# Pyruvate kinase (OsJ_02894), Oryza sativa [B9EYF5]

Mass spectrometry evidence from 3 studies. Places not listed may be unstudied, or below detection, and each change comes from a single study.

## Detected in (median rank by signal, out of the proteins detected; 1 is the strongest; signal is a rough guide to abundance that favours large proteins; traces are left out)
cultured cells; #1100 of 1900 (1 study)
leaf; #2400 of 7700 (2 studies, 2300 to 2600)
seed; #3500 of 6000 (1 study)

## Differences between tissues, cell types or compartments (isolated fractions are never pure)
seed vs leaf [Oryza sativa]: 1.8× lower (n=3)